# S-adenosylmethionine-dependent methyltransferase domain-containing protein (PA14_24675), Pseudomonas aeruginosa

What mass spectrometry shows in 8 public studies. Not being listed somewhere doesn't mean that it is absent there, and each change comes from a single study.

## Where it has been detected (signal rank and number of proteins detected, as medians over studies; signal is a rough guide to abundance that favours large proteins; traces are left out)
cultured cells  rank 1500 of 2600 (7 studies, 760 to 1800)

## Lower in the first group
Pseudomonas aeruginosa PA14 liquid cultures; 6 h vs 1 h of growth: 2-fold (n=4)
Pseudomonas aeruginosa PA14 liquid cultures; 10 h vs 1 h of growth: 1.6-fold (n=4)